## Mogs Mannosyl-oligosaccharide glucosidase, Rattus norvegicus

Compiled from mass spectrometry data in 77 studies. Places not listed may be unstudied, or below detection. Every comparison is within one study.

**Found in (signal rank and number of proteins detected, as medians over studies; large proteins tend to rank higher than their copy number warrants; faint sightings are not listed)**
• prostate	no. 300 of 3900 (1 study)
• submandibular gland	no. 410 of 4700 (1 study)
• NR8383 macrophages	no. 230 of 1300 (1 study)
• INS-1E cells	no. 690 of 6300 (2 studies, 610 to 780)
• biotube graft	no. 370 of 1600 (1 study)
• NR8383 cells	no. 650 of 3700 (2 studies, 250 to 1000)
• RCS cells	no. 650 of 3400 (1 study)
• R28 cells	no. 750 of 4200 (1 study)
• heart primordium	no. 980 of 7200 (1 study)
• primitive heart tube	no. 1200 of 7100 (1 study)
• neurointermediate lobe of pituitary	no. 1300 of 7800 (1 study)
• ovary	no. 760 of 2400 (1 study)
• INS-1 832/13 cells	no. 880 of 3200 (1 study)
• glomerulus	no. 1300 of 6200 (1 study)
• liver	no. 850 of 2800 (13 studies, middle half 610 to 880)
• cardiomyocyte-neuron co-culture	no. 900 of 2500 (1 study)
• bone marrow mesenchymal stromal cells	no. 1600 of 7300 (1 study)
• cochlea	no. 830 of 2000 (1 study)
• atrial cardiomyocytes	no. 1300 of 4400 (1 study)
• lung	no. 1400 of 5100 (3 studies, 1100 to 1700)
• astrocytes	no. 1200 of 3700 (1 study)
• thymus	no. 1300 of 3800 (1 study)
• C6 cells	no. 760 of 1300 (1 study)
• primary hepatocytes	no. 1000 of 2200 (1 study)
• kidney tubules	no. 1700 of 5900 (1 study)
• kidney	no. 1400 of 4000 (6 studies, 1200 to 1600)
• INS-1 cells	no. 1600 of 5000 (1 study)
• frontal cortex	no. 1700 of 5800 (2 studies, 1600 to 1800)
• lateral septum	no. 1400 of 3800 (1 study)
• oligodendrocyte precursor cells	no. 1400 of 3400 (1 study)
• spleen	no. 1200 of 2600 (1 study)
• cortical neurons	no. 1700 of 4700 (1 study)
• heart ventricle	no. 1200 of 2100 (1 study)
• spinal cord	no. 1900 of 5500 (4 studies, 1500 to 2300)
• testis	no. 1500 of 3000 (4 studies, 1200 to 1700)
• trigeminal ganglion	no. 1900 of 4800 (1 study)
• cardiac fibroblasts	no. 1400 of 2800 (1 study)
• cardiomyocytes	no. 1600 of 3500 (4 studies, 670 to 2800)
• hippocampus	no. 2200 of 5600 (5 studies, 1700 to 3200)
• heart left ventricle	no. 1800 of 3600 (2 studies, 1700 to 1900)
• nucleus accumbens	no. 2300 of 5900 (2 studies, 1900 to 2800)
• cultured neuronal cells	no. 2600 of 6300 (1 study)
• cerebral cortex	no. 2200 of 3900 (1 study)
• cerebellum molecular layer	no. 2500 of 5100 (1 study)
• brain	no. 2200 of 3500 (5 studies, 1900 to 2700)
• cerebellar white matter	no. 2600 of 4900 (1 study)
• medial prefrontal cortex	no. 2600 of 4500 (1 study)
• heart	no. 2700 of 4600 (5 studies, 2100 to 3000)
• skeletal muscle	no. 2400 of 3400 (1 study)

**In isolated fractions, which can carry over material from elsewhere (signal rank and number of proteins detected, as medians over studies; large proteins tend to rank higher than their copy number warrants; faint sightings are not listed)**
• INS-1E cells, membranes	no. 360 of 9300 (1 study)
• liver, microsomes	no. 680 of 5400 (1 study)
• INS-1E cells, nucleus	no. 960 of 9300 (1 study)
• right ventricle, mitochondria	no. 720 of 2500 (1 study)
• frontal cortex, synaptosomes	no. 1200 of 6700 (1 study)

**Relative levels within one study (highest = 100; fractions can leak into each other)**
• liver 100, lung 45, testis 44, kidney 39, down to skeletal muscle 15
• kidney 100, testis 78, lung 78, skeletal muscle 38
• fractions of INS-1E cells: membranes 100, nucleus 47, whole 41

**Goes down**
• angiotumoroids of primary rat breast tumor cells co-cultured with adipose-derived microvascular fragments in low-attachment culture vs spheroids of primary rat breast tumor cells grown in low-attachment culture; angiotumoroid (tumor cells plus microvascular fragments) vs tumor cell spheroid: 1.6x (n=4)
• lungs of neonatal rats; bronchopulmonary dysplasia model with vehicle vs sham: quantified only in Sham (n=6)

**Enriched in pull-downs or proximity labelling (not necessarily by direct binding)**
• streptavidin pull-downs of pacSph-labelled sphingolipid-protein complexes from Sgpl1-knockout rat Ins1E cells; UV crosslinking vs no UV, after pacSph labelling: 2.9x (n=4, technical repeats)

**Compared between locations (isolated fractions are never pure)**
• Rattus norvegicus; brain vs liver: 3.4x lower (n=3)
• femoral bone tissue of rats; defect callus with scaffold vs contralateral bone, diabetic rats, 21 days: 1.4x lower (n=4)
• Rattus norvegicus INS-1E cells; membrane fraction vs total lysate: 1.9x higher (n=3)
• Rattus norvegicus; kidney vs liver: 1.6x lower (n=3)
• Rattus norvegicus; liver vs brain: 4.4x higher (n=8, technical repeats)
• Rattus norvegicus; leg muscle vs kidney: 2.3x lower (n=4)
• Rattus norvegicus; testis vs liver, both fresh frozen: 2.5x lower (n=4)
• Rattus norvegicus; testis vs liver: 1.5x lower (n=3)